Caenorhabditis elegans Translocon-associated protein subunit beta (trap-2)

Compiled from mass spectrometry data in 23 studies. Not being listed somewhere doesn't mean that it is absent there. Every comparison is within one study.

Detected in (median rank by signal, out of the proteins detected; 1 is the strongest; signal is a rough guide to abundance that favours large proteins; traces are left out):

• L4 larva: no. 320 of 3800 (2 studies, 180 to 460)
• whole body: no. 390 of 5100 (6 studies, 200 to 1000)
• adult worm: no. 290 of 2100 (1 study)
• intestine: no. 340 of 2100 (1 study)
• larva: no. 440 of 3300 (1 study)
• whole animal: no. 800 of 5000 (3 studies, 650 to 1900)
• dauer larva: no. 760 of 3100 (1 study)
• whole organism: no. 920 of 4500 (4 studies, 460 to 1100)
• whole worm: no. 580 of 1400 (1 study)
• young adult: no. 1300 of 5200 (2 studies, 730 to 2000)
• gonad: no. 1500 of 2500 (1 study)

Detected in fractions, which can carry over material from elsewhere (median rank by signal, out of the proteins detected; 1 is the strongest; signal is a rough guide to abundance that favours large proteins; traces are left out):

• L4 larva, mitochondria: no. 97 of 5900 (1 study)
• whole animal, polysomes: no. 370 of 2900 (1 study)
• whole animal, insoluble fraction: no. 530 of 3900 (1 study)

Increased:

• whole daf-2(e1370) mutant Caenorhabditis elegans larvae; L3 larvae (exiting dauer) vs dauer larvae: 2.1-fold (n=3)
• whole adult C. elegans worms; daf-2(e1370) vs wild type, both at day 15 of adulthood: 1.8-fold (n=4)

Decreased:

• single whole adult Caenorhabditis elegans worms; adult day 10 vs adult day 1: 3.1-fold (n=10)
• single whole adult Caenorhabditis elegans worms; adult day 5 vs adult day 1: 2.2-fold (n=11)
• insoluble protein aggregates from Caenorhabditis elegans; day 6 vs day 0, wild type: 2.4-fold (n=3)
• whole Caenorhabditis elegans worms; ufd-3 mutant vs wild type: 1.6-fold (n=3)
• whole adult Caenorhabditis elegans worms fed E. coli HT115; adult day 12 vs adult day 2, both control RNAi: 1.7-fold (n=5)
• 1-day-old adult Caenorhabditis elegans sek-1 mutant worms; cisplatin (300 ug/ml, 6 h) vs untreated, in sek-1 mutants: 1.4-fold (n=4)

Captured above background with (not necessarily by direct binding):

• anti-GFP pull-downs from adult Caenorhabditis elegans; ATG-18::GFP pull-down in wild-type vs N2 without GFP: quantified only in ATG-18 wild-type (n=3)

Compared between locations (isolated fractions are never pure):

• Caenorhabditis elegans; gonad vs intestine, single-worm tissue: 14-fold lower (n=6)
• Caenorhabditis elegans; gonad vs intestine, tissue pooled from five worms: 19-fold lower (n=4)
• Caenorhabditis elegans; gonad vs intestine: 34-fold lower (n=3)